**Caenorhabditis elegans daz-1, DAZ protein 1**

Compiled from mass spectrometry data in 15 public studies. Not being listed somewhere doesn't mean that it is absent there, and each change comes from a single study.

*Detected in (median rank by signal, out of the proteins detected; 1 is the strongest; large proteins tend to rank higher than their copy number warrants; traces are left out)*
gonad [#1300 of 2500 (1 study)]
whole body [#2500 of 5100 (5 studies, 2200 to 3500)]
whole organism [#2400 of 4500 (3 studies, 1800 to 3100)]
whole animal [#2500 of 4700 (2 studies, 2400 to 2600)]
young adult [#2900 of 5400 (1 study)]
L4 larva [#3400 of 6000 (1 study)]

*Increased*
daf-2(e1370) vs wild type, both at day 15 of adulthood [whole adult C. elegans worms]: 2.2× (n=4)

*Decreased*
day 6 vs day 0, wild type [insoluble protein aggregates from Caenorhabditis elegans]: quantified only in wt D0 (n=3)
adult day 12 vs adult day 2, both control RNAi [whole adult Caenorhabditis elegans worms fed E. coli HT115]: 2× (n=5)

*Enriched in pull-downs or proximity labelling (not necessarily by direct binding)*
UV-crosslinked vs non-crosslinked oligo(dT) capture, wild type [oligo(dT) pull-downs from young adult wild-type Caenorhabditis elegans worms]: 110× (n=2)
UV-crosslinked vs non-crosslinked oligo(dT) capture, vhl-1(ok161) mutant [oligo(dT) pull-downs from young adult vhl-1(ok161) mutant Caenorhabditis elegans worms]: 13× (n=2)